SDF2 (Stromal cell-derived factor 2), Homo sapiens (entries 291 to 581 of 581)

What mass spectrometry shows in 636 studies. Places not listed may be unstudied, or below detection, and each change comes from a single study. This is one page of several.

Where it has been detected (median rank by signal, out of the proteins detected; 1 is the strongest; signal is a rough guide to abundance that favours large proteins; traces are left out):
• D283 Med cells	rank 4000 of 9600 (1 study)
• osteoblasts	rank 3500 of 7100 (1 study)
• A-498 cells	rank 3600 of 7400 (1 study)
• Mono-Mac-6 cells	rank 3200 of 6000 (1 study)
• colorectal tumor	rank 4200 of 10000 (1 study)
• THP-1 macrophages	rank 3100 of 5500 (5 studies, 1600 to 4400)
• OCI-AML3 cells	rank 2800 of 4500 (2 studies, 1700 to 3800)
• H4 cells	rank 3000 of 5100 (1 study)
• epidermis of skin equivalent	rank 2500 of 3700 (1 study)
• kidney organoids	rank 2600 of 3800 (2 studies, 2300 to 2900)
• COR-L24 cells	rank 3900 of 8500 (1 study)
• SCaBER cells	rank 3100 of 5400 (1 study)
• SK-N-BE(2) cells (Homo sapiens with Human alphaherpesvirus 3)	rank 3100 of 5600 (1 study)
• urothelial cells (Homo sapiens with BK polyomavirus)	rank 3600 of 7500 (1 study)
• peripheral blood mononuclear cells	rank 3400 of 6500 (2 studies, 2500 to 4200)
• HCT116 cells	rank 3500 of 6700 (13 studies, middle half 2800 to 4300)
• intestinal organoid monolayers (Homo sapiens with microbial community)	rank 3400 of 6300 (1 study)
• NB1 cells	rank 3900 of 8300 (2 studies, 3600 to 4200)
• LPS141 cells	rank 3400 of 6600 (1 study)
• brain endothelial cells	rank 3900 of 8500 (1 study)
• thoracic aorta	rank 3500 of 6800 (1 study)
• T-ALL cells	rank 3700 of 7500 (1 study)
• Flp-In 293 cells	rank 3700 of 7700 (1 study)
• differentiated neural progenitor cells	rank 3300 of 5900 (1 study)
• NCI-H292 cells	rank 3300 of 6000 (1 study)
• pancreatic islets	rank 2900 of 4700 (1 study)
• coronary artery smooth muscle cells	rank 2600 of 3800 (1 study)
• BeWo b30 cells	rank 2700 of 4000 (1 study)
• aortic endothelial cells	rank 4000 of 8600 (1 study)
• WM239A cells	rank 3600 of 7200 (1 study)
• foreskin fibroblasts	rank 3000 of 4900 (2 studies, 1700 to 4300)
• SK-N-BE(2) cells	rank 3500 of 6600 (2 studies, 3200 to 3700)
• KG-1a cells	rank 3300 of 6000 (1 study)
• intracellular in epithelial cells (Pseudomonas aeruginosa with Homo sapiens)	rank 2800 of 4200 (1 study)
• HFF-1 cells (Homo sapiens with Human betaherpesvirus 5)	rank 3100 of 5100 (1 study)
• BJ-5ta cells	rank 3500 of 6400 (1 study)
• induced neurons	rank 3800 of 7600 (3 studies, 1600 to 3900)
• LM2 cells	rank 3600 of 7100 (1 study)
• ovarian tumor	rank 3900 of 8100 (2 studies, 3800 to 4000)
• A375 cells	rank 3300 of 6000 (9 studies, middle half 2600 to 3400)
• AC16 cells	rank 3500 of 6500 (2 studies, 3200 to 3700)
• hippocampus	rank 3200 of 5300 (1 study)
• gastric cancer cell lines	rank 3800 of 7500 (1 study)
• skin tumor	rank 3500 of 6500 (1 study)
• iPSC-derived macrophages	rank 3700 of 7200 (2 studies, 3100 to 4300)
• DKFZ-BT40 cells	rank 3300 of 5600 (1 study)
• RC-K8 cells	rank 3900 of 7800 (1 study)
• HFFF-TERT fibroblasts (Homo sapiens with Human betaherpesvirus 5)	rank 3700 of 7000 (2 studies, 3500 to 3900)
• SW620 cells	rank 3600 of 6800 (3 studies, 3200 to 4500)
• placenta barrier model	rank 3700 of 7000 (1 study)
• PC-3 cells	rank 3700 of 7200 (6 studies, 3000 to 4100)
• U-87 MG cells	rank 3900 of 7900 (2 studies, 3700 to 4200)
• nasal mucosa	rank 2800 of 4000 (1 study)
• A549-ACE2 cells	rank 3300 of 5700 (1 study)
• hippocampal graft (Homo sapiens with Mus musculus)	rank 3900 of 7600 (1 study)
• kidney tubular epithelial cells	rank 4200 of 9200 (1 study)
• ML-2 cells	rank 3400 of 5800 (1 study)
• HEK293T cells	rank 3500 of 6400 (12 studies, middle half 3200 to 4200)
• A549 cells (Homo sapiens with Influenza A virus)	rank 4100 of 8600 (3 studies, 3400 to 5200)
• liver spheroids	rank 3400 of 5900 (1 study)
• PNT1A cells	rank 3200 of 5300 (1 study)
• lymphoma cell lines	rank 4200 of 9100 (1 study)
• HPNE cells	rank 3100 of 4900 (1 study)
• DU145 cells	rank 3500 of 6200 (2 studies, 3400 to 3600)
• ARPE-19 cells	rank 3600 of 6600 (2 studies, 2200 to 5100)
• medulloblastoma	rank 4000 of 7700 (2 studies, 3700 to 4200)
• entorhinal cortex	rank 3100 of 4800 (1 study)
• glioblastoma cells	rank 3700 of 6800 (4 studies, 2200 to 4700)
• PLB-985 cells	rank 3500 of 5900 (1 study)
• EGI-1 cells	rank 3500 of 5800 (1 study)
• HPAC cells	rank 3600 of 6100 (1 study)
• esophagus	rank 3500 of 6000 (1 study)
• 1321N1 cells	rank 4700 of 11000 (1 study)
• HEL92.1.7 cells	rank 3500 of 5800 (1 study)
• choroid plexus organoids	rank 3600 of 6300 (1 study)
• SNU-423 cells	rank 3700 of 6600 (1 study)
• fibroblasts (Homo sapiens with Human betaherpesvirus 5)	rank 3800 of 6900 (1 study)
• craniopharyngioma	rank 3400 of 5300 (1 study)
• ME-1 cells	rank 3500 of 5800 (1 study)
• SK-MEL-239 cells	rank 3200 of 4700 (1 study)
• SKM-1 cells	rank 3600 of 6000 (1 study)
• high-grade glioma	rank 3200 of 4600 (1 study)
• HFFF-TERT fibroblasts (Homo sapiens with human cytomegalovirus)	rank 4000 of 7300 (1 study)
• LP-1 cells	rank 4200 of 8100 (1 study)
• aortic smooth muscle cells	rank 3400 of 5300 (1 study)
• H9 embryonic stem cells	rank 3200 of 4600 (1 study)
• JJN-3 cells	rank 4300 of 8400 (1 study)
• SK-MEL-2 cells	rank 3800 of 6600 (1 study)
• MCF10A cells	rank 4100 of 7400 (3 studies, 3700 to 4400)
• PSN1 cells	rank 4500 of 8900 (1 study)
• metastatic pancreatic ductal adenocarcinoma tumor	rank 4000 of 7000 (1 study)
• HAP1 cells	rank 4100 of 7300 (6 studies, 2400 to 5800)
• MM6 cells	rank 3700 of 5900 (1 study)
• H441 cells	rank 4200 of 7700 (2 studies, 3700 to 4700)
• dermal microvascular endothelial cells	rank 3900 of 6700 (2 studies, 3300 to 4500)
• fibroblasts (Homo sapiens with Murine respirovirus)	rank 4100 of 7300 (1 study)
• CD4+ T cells	rank 4200 of 7700 (1 study)
• OCI-AML2 cells	rank 3800 of 6100 (1 study)
• AML blasts	rank 3500 of 5000 (1 study)
• embryoid bodies	rank 4100 of 7200 (1 study)
• U937 cells	rank 4000 of 6800 (2 studies, 3200 to 4800)
• iPSC-derived astrocytes (Homo sapiens with JC polyomavirus)	rank 4300 of 7600 (1 study)
• Jurkat cells	rank 4200 of 7500 (4 studies, 3500 to 6200)
• THP-1 macrophages (Homo sapiens with Vaccinia virus)	rank 4200 of 7200 (1 study)
• cerebral cortex	rank 3900 of 6200 (2 studies, 3200 to 4500)
• OPM-2 cells	rank 4400 of 8100 (1 study)
• UT-7 cells	rank 3800 of 5900 (1 study)
• melanoma cells	rank 4300 of 7400 (1 study)
• SIG-M5 cells	rank 3800 of 5800 (1 study)
• KM12L4a cells	rank 3700 of 5600 (1 study)
• MV4-11 cells	rank 4300 of 7400 (3 studies, 4000 to 6400)
• MOLM-13 cells	rank 4400 of 7600 (2 studies, 3700 to 5000)
• NCI-H2030 cells	rank 4500 of 7900 (1 study)
• liver metastasis	rank 4200 of 7000 (1 study)
• HEK293 Flp-In cells	rank 4600 of 8400 (1 study)
• head and neck squamous cell carcinoma tumor	rank 4900 of 9200 (1 study)
• cancer cell lines	rank 4200 of 6900 (2 studies, 4000 to 4500)
• OCI-Ly1 cells	rank 4600 of 7900 (1 study)
• myocardium	rank 4000 of 6000 (1 study)
• EOL-1 cells	rank 4000 of 5900 (1 study)
• MEG-01 cells	rank 4400 of 7300 (2 studies, 4300 to 4500)
• mobilized peripheral blood CD34+ cells	rank 4800 of 8300 (1 study)
• embryonic stem cells	rank 4700 of 8100 (4 studies, 4300 to 6400)
• LNCaP cells	rank 4200 of 6300 (1 study)
• cervical squamous cell carcinoma cells	rank 4300 of 6300 (1 study)
• MRC-5 cells (Homo sapiens with Simian adenovirus Y25 with Severe acute respiratory syndrome coronavirus 2)	rank 4100 of 5900 (1 study)
• BT-474 cells	rank 4200 of 6100 (3 studies, 1900 to 4400)
• leukemic stem/progenitor cells	rank 4800 of 7800 (1 study)
• GSC456 glioblastoma stem cells	rank 4500 of 7000 (1 study)
• KBM-7 cells	rank 4700 of 7500 (1 study)
• adrenal gland	rank 4300 of 6300 (1 study)
• SW1463 cells	rank 5100 of 8600 (1 study)
• CD34+ hematopoietic stem/progenitor cells	rank 4600 of 7000 (1 study)
• jejunal enteroids	rank 4500 of 6700 (1 study)
• MCF7 and T47D cells	rank 4800 of 7400 (1 study)
• MEL202 R625G-DEG cells	rank 5000 of 7900 (1 study)
• A549-hACE2 cells (Homo sapiens with Severe acute respiratory syndrome coronavirus 2)	rank 4600 of 6700 (1 study)
• LS180 cells	rank 6000 of 11000 (1 study)
• SaOS-2 cells	rank 4800 of 7000 (1 study)
• colon organoids	rank 5100 of 7500 (1 study)
• NCI-H929 cells	rank 5500 of 8500 (1 study)
• iPSC-derived neuronal cells	rank 5300 of 7600 (1 study)
• prefrontal cortex	rank 5800 of 8500 (1 study)
• NCI-H660 cells	rank 6300 of 9500 (1 study)

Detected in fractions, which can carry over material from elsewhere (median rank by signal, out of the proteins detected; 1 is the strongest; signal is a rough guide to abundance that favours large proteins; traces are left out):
• myeloma plasma cells, cell surface	rank 140 of 2000 (1 study)
• neuroblastoma xenograft, plasma membrane	rank 660 of 4300 (1 study)
• RPMI 8226 cells, cell surface	rank 580 of 2900 (2 studies, 380 to 780)
• SH-SY5Y cells, extracellular neuromelanin-like granules	rank 520 of 1900 (1 study)
• IMR-5 cells, plasma membrane	rank 1000 of 4500 (1 study)
• SH-SY5Y cells, plasma membrane	rank 1000 of 4600 (1 study)
• HEK293F cells, microsomes	rank 1000 of 3500 (1 study)
• NGP cells, plasma membrane	rank 1300 of 5500 (1 study)
• NB-EBC1 cells, plasma membrane	rank 1300 of 5000 (1 study)
• NLF cells, plasma membrane	rank 1200 of 4300 (1 study)
• SW480 cells, culture medium	rank 1400 of 5100 (1 study)
• engineered vascular tissue, ECM-enriched extract (guanidine)	rank 2200 of 7800 (1 study)

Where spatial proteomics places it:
• endoplasmic reticulum (UniProt gives secreted)	MRC-5 cells, fibroblasts, HFFF2 cells, liver, HEK293 cells, SGBS adipocytes, U2OS cells, THP-1 cells, iNeurons, CFBE41o- cells, A549 cells

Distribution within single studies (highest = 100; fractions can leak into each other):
• T47D cells 100, HCC38 cells 92, HCC1419 cells 88, MDA-MB-157 cells 84, down to CAL-51 cells 50
• HCC1937 cells 100, SUM185PE cells 85, MDA-MB-231 cells 74, HCC1599 cells 70, down to MDA-MB-453 cells 38
• hepatic stellate cells 100, Kupffer cells 39, liver sinusoidal endothelial cells 36, hepatocytes 16
• BV-173 cells cell surface 100, TOM-1 cells cell surface 84, SEM cells cell surface 68, SUP-B15 cells cell surface 56, down to BEL-1 cells cell surface 13
• HCC1937 cells 100, T47D cells 87, BT-20 cells 49, MCF7 cells 11, down to MDA-MB-415 cells 3
• HL-60 cells 100, SET-2 cells 98, NB4 cells 77, THP-1 cells 77, down to PL-21 cells 22
• SK-MEL-3 cells 100, G-361 cells 90, RPMI-7951 cells 86, SK-MEL-1 cells 59, down to SH-4 cells 49
• Kasumi-10 cells 100, TALL-104 cells 96, COG-LL-355h cells 79, COG-LL-402h cells 75, down to BE-13 cells 27
• SU.86.86 cells 100, KYSE-270 cells 73, TT cells 52, COR-L24 cells 44
• Hep3B cells 100, HuH-6 cells 85, Huh7 cells 84, HepG2 cells 75, down to SNU-182 cells 16
• LPS141 cells 100, SK-MEL-2 cells 95, MCF7 cells 84, NCI-H1975 cells 83, down to NCI-H2030 cells 17
• MIA PaCa-2 cells 100, PANC-1 cells 59, AsPC-1 cells 38, HPAC cells 29, down to SW1990 cells 9
• GAMG cells 100, HepG2 cells 74, U2OS cells 52, HEK293 cells 34, down to RKO cells 4
• Hep3B cells 100, Huh-6 cells 86, Huh7 cells 83, HepG2 cells 75, down to PH5CH-LTm cells 9
• fractions of HEK293T cells: REEP5-positive ER membrane vesicles 100, microsomes 15, whole 4
• fractions of HEK293T cells: SEC61b-positive ER membrane vesicles 100, microsomes 19, whole 7
• fractions of MDA-MB-231 cells: motile vesicles 100, blebbisomes 55, large extracellular vesicles 50, small extracellular vesicles 2

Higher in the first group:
• BRAF-inhibitor-resistant human A375R melanoma cells selected with PLX4032 vs human A375 melanoma cells | BRAF-inhibitor-resistant A375R vs parental A375, both DMSO-treated | 1.9x (n=4)
• human bone marrow-derived mesenchymal stromal cells expanded in culture | adipogenic differentiation (14 days) vs undifferentiated | 2.5x (n=5)
• colorectal carcinoma tissue vs colorectal adenoma tissue | colorectal cancer vs adenoma | 1.7x (n=30)
• cultured human cells | covalent PIN1 inhibitor CL41 vs DMSO | 1.4x (n=2)
• cultured human cells | covalent PIN1 inhibitor CL71 vs DMSO | 1.4x (n=2)
• cultured human cells (FamC set) | Torin plus ATR inhibitor vs Torin alone | 1.4x (n=4)
• cultured human cells | STM METTL3 inhibitor vs DMSO | 1.3x (n=4)
• FACS-sorted erythroid cells from in vitro differentiation of human CD34+ hematopoietic stem and progenitor cells | orthochromatic stage vs polychromatophilic stage | 1.6x (n=4)
• human GSC456 glioblastoma stem cells | YRDC knockdown vs control knockdown, both in high threonine medium | 1.6x (n=4)
• human HEK293 cells | MRPS27 knockout vs wild type | 1.6x (n=4)
• human HEK293 cells | COX6B1 knockout vs wild type | 1.6x (n=3)
• human HEK293 cells | ATP5F1B knockout vs wild type | 2.4x (n=3)
• human HEK293 wild-type cells | hypoxia (1% O2, 1 week) vs normoxia (21% O2) | 1.8x (n=3)
• human HEK293T cells | chronic heat stress 39 °C for 1 day vs 37 °C, wild type | 1.9x (n=3)
• human HEK293T cells | chronic heat stress 39 °C for 4 days vs 37 °C, wild type | 1.7x (n=3)
• human HEK293T cells | chronic heat stress 39 °C for 1 day vs 37 °C, Hsp90α knockout | 1.5x (n=3)
• human HEK293T cells | chronic heat stress 39 °C for 4 days vs 37 °C, Hsp90α knockout | 2.7x (n=3)
• human HEK293T cells | chronic heat stress 39 °C for 4 days vs 37 °C, Hsp90β knockout | 1.6x (n=3)
• human HEK293T cells | NDUFB10 knockout vs wild type | 1.6x (n=3)
• human induced pluripotent stem cells undergoing hepatogenic differentiation | day 20 of HC3X differentiation vs day 0 undifferentiated | 2.1x (n=4)
• human Huh7 hepatoma cells | MERS-CoV infection (24 h) vs mock | 1.3x (n=3)
• proliferative early-passage human IMR90 lung fibroblasts | Inflachromene (5 days) vs untreated | 1.8x (n=3)
• day-12 induced neurons derived from human H9 embryonic stem cells | ATG12 knockout vs wild type | 1.4x (n=3)
• human H9 embryonic stem cell-derived induced neurons at day 20 of differentiation | ATG12 knockout vs wild type | 1.4x (n=4)
• human iPSC-derived cells carrying doxycycline-inducible NGN2, cultured feeder-free | day 7 of neuronal induction vs undifferentiated iPSCs | 1.7x (n=3)
• human iPSC-derived cells carrying doxycycline-inducible NGN2, cultured feeder-free | day 14 of neuronal induction vs undifferentiated iPSCs | 1.7x (n=3)
• small extracellular vesicles from the supernatant of human iPSC-derived astrocytes | JC polyomavirus infection (day 14) vs mock infection | 1.7x (n=4)
• small extracellular vesicles from the supernatant of human iPSC-derived astrocytes | JC polyomavirus infection (day 21) vs mock infection | 2.1x (n=4)
• human iPSC-derived endothelial cells vs human induced pluripotent stem cells | iPSC-derived endothelial cells (day 21) vs undifferentiated iPSCs | 2.4x (n=3)
• human KOLF2.1J iPSCs differentiated into neurons in culture | day 7 of neuronal differentiation vs undifferentiated iPSCs | 2.8x (n=5)
• human KOLF2.1J iPSCs differentiated into neurons in culture | day 10 of neuronal differentiation vs undifferentiated iPSCs | 3.1x (n=5)
• human KOLF2.1J iPSCs differentiated into neurons in culture | day 14 of neuronal differentiation vs undifferentiated iPSCs | 3x (n=5)
• human KOLF2.1J iPSCs differentiated into neurons in culture | day 21 of neuronal differentiation vs undifferentiated iPSCs | 3x (n=5)
• human KOLF2.1J iPSCs differentiated into neurons in culture | day 28 of neuronal differentiation vs undifferentiated iPSCs | 2.7x (n=5)
• human NGN3-inducible iPSC-derived neurons (NGN3m line) differentiated in culture | day 5 vs day 0 of doxycycline-induced NGN3 differentiation | 2.1x (n=3)
• human NGN3-inducible iPSC-derived neurons (NGN3m line) differentiated in culture | day 5 vs day 3 of doxycycline-induced NGN3 differentiation | 1.5x (n=3)
• human Ff-I01 iPSCs differentiated into hepatocyte-like cells in 2D culture | day 4 of differentiation vs day 0 iPSCs | 2.4x (n=2)
• human Ff-I01 iPSCs differentiated into hepatocyte-like cells in 2D culture | day 7 of differentiation vs day 0 iPSCs | 3.4x (n=3)
• human Ff-I01 iPSCs differentiated into hepatocyte-like cells in 2D culture | day 9 of differentiation vs day 0 iPSCs | 2.5x (n=3)
• human Ff-I01 iPSCs differentiated into hepatocyte-like cells in 2D culture | day 11 of differentiation vs day 0 iPSCs | 2.3x (n=3); this study has 3 more such comparisons
• human Jurkat T cells | activation for 18 h vs unstimulated | 1.6x (n=3)
• liver tissue from patients with hepatocellular carcinoma | hepatocellular carcinoma tumor vs adjacent non-tumor tissue | 2.6x (n=124)
• lung tissue of non-small cell lung cancer patients | lung tumor vs normal tumor-adjacent tissue | 1.5x (n=25)
• human LX2 hepatic stellate cells | A-83-01 vs no inhibitor, both with TGFb | 1.5x (n=3)
• human MCF7 breast cancer cells | tamoxifen-resistant (TAMR) vs parental, both serum-starved and unstimulated | 2x (n=3)
• human MCF7 breast cancer cells | tamoxifen-resistant (TAMR) cells with 4-hydroxytamoxifen vs parental cells in normal medium | 1.6x (n=3)
• human MM.1S multiple myeloma cells | E14 (1 µM, 18 h) vs DMSO | 1.7x (n=4)
• primary human myotubes differentiated in culture from skeletal muscle myoblasts in serum-free medium | IGF1 supplementation vs none, day 5 of differentiation | 2.3x (n=4)
• human high-grade serous ovarian cancer cells | MEK inhibitor (72 h) vs DMSO | 2.8x (n=3)
• human PANC-1 pancreatic cancer cells | RMC-7977 (168 h) vs DMSO | 1.6x (n=3)
• human PaTu-8902 pancreatic cancer cells | 500 nM brequinar (7 days) vs DMSO | 1.5x (n=3)
• human PaTu-8902 pancreatic cancer cells | 5 uM brequinar (7 days) vs DMSO | 1.7x (n=3)
• laser-microdissected cells from formalin-fixed prostate tissue of a patient with signet ring cell carcinoma | signet ring carcinoma cells vs non-cancerous epithelial cells | quantified only in signet ring cells (n=3)
• human ReNcell neural stem cells differentiated into neurons | day 8 vs day 0 of neuronal induction, 2D culture | 1.6x (n=2)
• human ReNcell neural stem cells differentiated into neurons | day 18 vs day 0 of neuronal induction, 2D culture | 1.5x (n=2)
• human ReNcell neural stem cells differentiated into neurons | day 8 vs day 0 of neuronal induction, 3D culture | 1.5x (n=2)
• human ReNcell neural stem cells differentiated into neurons | day 18 vs day 0 of neuronal induction, 3D culture | 1.4x (n=2)
• human SH-SY5Y neuroblastoma cells | retinoic acid in 10% FBS for 6 days vs undifferentiated | 1.7x (n=3)
• human SH-SY5Y neuroblastoma cells | retinoic acid then retinoic acid plus TPA in 10% FBS for 6 days vs undifferentiated | 1.9x (n=3)
• human SH-SY5Y neuroblastoma cells | retinoic acid then retinoic acid plus TPA in 3% FBS for 6 days vs undifferentiated | 1.9x (n=3)
• human SK-MEL-2 melanoma cells | CDS2 knockout vs control sgRNA | 1.5x (n=4)
• PMA-differentiated human THP-1 macrophages vs human THP-1 cells | PMA-differentiated M0 macrophages vs undifferentiated THP-1 monocytes | 1.8x (n=3)
• human naive pluripotent stem cells differentiated in 2D culture toward trophectoderm | 2% DMSO vs N2B27 medium without DMSO | 1.7x
• human U251 glioblastoma cells under continuous temozolomide treatment | temozolomide for 6 days vs untreated | 1.9x (n=5)
• human U251 glioblastoma cells under continuous temozolomide treatment | temozolomide for 10 days vs untreated | 1.6x (n=5)
• tissue-engineered human veins | reconditioning with whole blood vs decellularized | 1.8x (n=15)

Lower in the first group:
• human 22Rv1 prostate cancer cells | long-term zinc treatment vs untreated | 1.9x (n=3)
• human 22Rv1 prostate cancer cells vs human RWPE-1 benign prostate epithelial cells | 22Rv1 prostate cancer cells vs benign RWPE-1 cells, both in MEM | 1.9x (n=3)
• primary B cells isolated from human peripheral blood and cultured | EBV infection (4 days) vs uninfected | 1.7x (n=3)
• primary B cells isolated from human peripheral blood and cultured | EBV infection (7 days) vs uninfected | 1.9x (n=3)
• primary B cells isolated from human peripheral blood and cultured | EBV infection (14 days) vs uninfected | 1.5x (n=3)
• large extracellular vesicles isolated from blood plasma of healthy adults | 7 days storage vs immediate processing, citrate tube | quantified only in Citrate 0 d (n=3)
• cultured human bone marrow mesenchymal stem cells | ischemia vs 20% oxygen | 12x (n=3)
• human CRL-1620 brain cancer cells | Plasmax vs EMEM culture medium | quantified only in EMEM (n=3)
• cultured human cells (FamC set) | Torin vs DMSO | 1.5x (n=4)
• hepatic progenitor cells (day 9 of differentiation) derived from human embryonic stem cells | HNF4A DNA-binding domain deletion vs wild type, at day 9 | 1.6x (n=4)
• human HT-1080 fibrosarcoma cells | elesclomol with CuCl2 vs vehicle (DMSO) | 1.3x (n=3)
• human induced pluripotent stem cells 201B7 vs human dermal fibroblasts HDF1388 in culture | iPSC 201B7 vs parental dermal fibroblasts | 2.9x (n=3)
• human K029A melanoma cells | chronic BRAF-inhibitor resistant vs parental, both DMSO-treated | 1.5x (n=3)
• human LNCaP prostate cancer cells vs human RWPE-1 benign prostate epithelial cells | LNCaP prostate cancer cells vs benign RWPE-1 cells, both in MEM | 3.5x (n=3)
• human MDA-MB-231 triple-negative breast cancer cells | radioresistant vs parental (radiosensitive) | 3.2x (n=3)
• WHO grade I meningioma tumour tissue from patients | formalin-fixed paraffin-embedded vs fresh frozen preservation | 2.1x (n=8)
• human OMM2.5 uveal melanoma cells expressing Cas9 with a doxycycline-inducible CDS2 sgRNA | doxycycline-induced CDS2 knockout vs DMSO vehicle | 1.4x (n=3)
• human RPE1 cells arrested in G1 with palbociclib | enlarged cells vs contact-inhibited cells, both in palbociclib for 6 days | 1.4x (n=3)
• in vitro differentiated human SGBS adipocytes | 10 µM TBBPA vs DMSO (4 days) | 2x (n=4)
• in vitro differentiated human SGBS adipocytes | 10 µM TBBPA vs DMSO (8 days) | 4.4x (n=4)
• in vitro differentiated human SGBS adipocytes | 10 µM TCBPA vs DMSO (8 days) | 2.2x (n=4)
• human SW1222 colorectal cancer cells | hypoxia vs normoxia, both at pH 7.4 | 1.8x (n=3)

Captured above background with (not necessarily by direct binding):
• anti-HA pull-downs from human A375 melanoma cells | HA-EDEM2 pull-down vs empty vector pull-down | 36x (n=3)
• pull-downs with NeutrAvidin beads from lysates of human bone marrow stromal cells | sHA1 pull-down vs biotin alone | quantified only in sHA1 (n=5)
• pull-downs with NeutrAvidin beads from lysates of human bone marrow stromal cells | 6psHA pull-down vs biotin alone | quantified only in 6psHA (n=5)
• anti-FLAG pull-downs from human BT-12 atypical teratoid rhabdoid tumor cells | 3xFLAG-AMBRA1 pull-down vs 3xFLAG alone | quantified only in BT12 AMBRA1 (n=5)
• anti-FLAG pull-downs from human BT-12 atypical teratoid rhabdoid tumor cells | 3xFLAG-AMBRA1 pull-down vs 3xFLAG alone, both with pevonedistat | 2.3x (n=5)
• anti-FLAG pull-downs from human Flp-In T-REx HEK293 cells inducibly expressing V5-FLAG-tagged GCase or empty vector | wild-type GCase pull-down vs empty vector control | 7.8x (n=2)
• anti-FLAG pull-downs from human Flp-In T-REx HEK293 cells inducibly expressing V5-FLAG-tagged GCase or empty vector | E326K GCase pull-down vs empty vector control | 7.7x (n=2)
• anti-FLAG pull-downs from human Flp-In T-REx HEK293 cells inducibly expressing V5-FLAG-tagged GCase or empty vector | L444P GCase pull-down vs empty vector control | 9.2x (n=2)
• pull-downs with recombinant AMP-Rlig1 from lysates of human HEK293 Rlig1-knockout cells vs pull-downs with beads alone from lysates of human HEK293 Rlig1-knockout cells | AMP-Rlig1 pull-down vs bead control, unstressed cells | 8x (n=3)
• pull-downs with recombinant K57A-Rlig1 from lysates of human HEK293 Rlig1-knockout cells vs pull-downs with beads alone from lysates of human HEK293 Rlig1-knockout cells | K57A-Rlig1 pull-down vs bead control, unstressed cells | 20x (n=3)
• pull-downs with recombinant AMP-Rlig1 from lysates of human HEK293 Rlig1-knockout cells vs pull-downs with beads alone from lysates of human HEK293 Rlig1-knockout cells | AMP-Rlig1 pull-down vs bead control, menadione-treated cells | 6.3x (n=3)
• pull-downs with recombinant K57A-Rlig1 from lysates of human HEK293 Rlig1-knockout cells vs pull-downs with beads alone from lysates of human HEK293 Rlig1-knockout cells | K57A-Rlig1 pull-down vs bead control, menadione-treated cells | 17x (n=3)
• streptavidin pull-downs of biotinylated proteins from human HEK293T cells transiently expressing APEX2 fusion proteins | GPER1-APEX2 proximity labelling vs APEX2-NES control | quantified only in GPER1-APEX2 (n=3)
• streptavidin pull-downs of biotinylated proteins from human HEK293T cells transiently expressing APEX2 fusion proteins | GPER1-APEX2 with estradiol vs APEX2-NES control | quantified only in GPER1-APEX2 + E2 (n=3)
• anti-FLAG pull-downs from mitochondria of human HEK293T cells | TOMM22-FLAG pull-down vs empty vector pull-down | 2.5x (n=4)
• streptavidin pull-downs of biotinylated proteins from human HEK293 T-REx cells expressing miniTurboID-V5 | PRICKLE2 miniTurboID vs miniTurboID alone | 3x (n=5)
• human L3.6pl pancreatic cancer cells | 3D spheroids (tumor-initiating cell enriched) vs 2D culture | 1.6x (n=2)
• anti-HA pull-downs from human SH-SY5Y cells stably expressing HA-FLAG-tagged proteins | HA-FLAG-CCNF pull-down vs HA-FLAG-TBC1D7 pull-down | quantified only in CCNF bait (n=3)

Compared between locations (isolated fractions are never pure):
• Homo sapiens A549 cells | late vs early endosomes, infected without amphotericin B | 1.7x lower (n=3)
• Homo sapiens CD4+ T cells | membrane/organelle fraction vs cytosol, resting cells | 4.7x higher (n=3)
• Homo sapiens | cultured fibroblasts vs cultured keratinocytes | 3.5x higher (n=5)
• Homo sapiens | fibroblasts vs embryonic stem cells | 2.1x higher (n=3)
• Homo sapiens | hepatic stellate cells vs hepatocytes | 6.6x higher (n=3)
• Homo sapiens | HLE cells vs PH5CH hepatocytes | 1.7x lower (n=3)
• extracellular vesicles from human MDA-MB-231 breast cancer cells | MoVes vs small EVs | 60x higher (n=3)
• Homo sapiens | hSYN1::dTomato+ neurons vs SOX2::EGFP+ progenitors at day 40 | 1.5x higher (n=3)
• Homo sapiens | hSYN1::dTomato+ neurons vs SOX2::EGFP+ progenitors at day 60 | 1.5x higher (n=3)
• Homo sapiens | hSYN1::dTomato+ neurons vs SOX2::EGFP+ progenitors at day 90 | 1.4x higher (n=3)
• Homo sapiens | hSYN1::dTomato+ neurons vs SOX2::EGFP+ progenitors at day 120 | 1.3x higher (n=3)